# XP_015146987.1, prothymosin alpha in Gallus gallus

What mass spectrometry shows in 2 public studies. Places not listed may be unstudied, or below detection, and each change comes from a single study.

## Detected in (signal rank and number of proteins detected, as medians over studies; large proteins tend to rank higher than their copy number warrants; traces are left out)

upper beak epithelium  no. 560 of 1500 (1 study)
egg tooth  no. 720 of 1400 (1 study)
DF-1 cells  no. 1300 of 2800 (1 study)
DF-1 cells (Gallus gallus with Infectious bursal disease virus)  no. 1500 of 2900 (1 study)